**Cst6 (Cystatin E/M) in Rattus norvegicus**

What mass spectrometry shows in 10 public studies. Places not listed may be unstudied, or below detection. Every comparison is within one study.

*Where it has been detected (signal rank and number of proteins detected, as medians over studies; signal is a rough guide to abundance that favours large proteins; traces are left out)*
* cerebrospinal fluid  #360 of 730 (2 studies, 260 to 460)
* INS-1E cells  #1500 of 10000 (1 study)
* urine  #980 of 1900 (1 study)
* neurointermediate lobe of pituitary  #2700 of 7400 (2 studies, 2500 to 3000)
* INS-1 cells  #3200 of 4600 (1 study)

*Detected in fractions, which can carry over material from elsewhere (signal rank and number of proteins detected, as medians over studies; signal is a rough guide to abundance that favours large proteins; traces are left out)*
* cultured neuronal cells, culture medium  #290 of 2900 (1 study)
* INS-1E cells, membranes  #960 of 9300 (1 study)
* INS-1E cells, nucleus  #2600 of 9300 (1 study)

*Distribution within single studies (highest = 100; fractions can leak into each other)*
* fractions of INS-1E cells: membranes 100, whole 78, nucleus 33, cytoplasm 18

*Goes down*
* NHE6 knockout vs wild type, in hippocampus of 8.5-month-old male rats: 1.3× (n=7)
* thapsigargin 200 nM (16 h) vs untreated, in rat INS-1E insulinoma cells: 1.4× (n=2)
* thapsigargin 200 nM (24 h) vs untreated, in rat INS-1E insulinoma cells: 1.5× (n=2)

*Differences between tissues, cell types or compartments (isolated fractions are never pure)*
* cytoplasm vs total lysate, in Rattus norvegicus INS-1E cells: 5.4× lower (n=3)
* nucleus vs total lysate, in Rattus norvegicus INS-1E cells: 2.3× lower (n=3)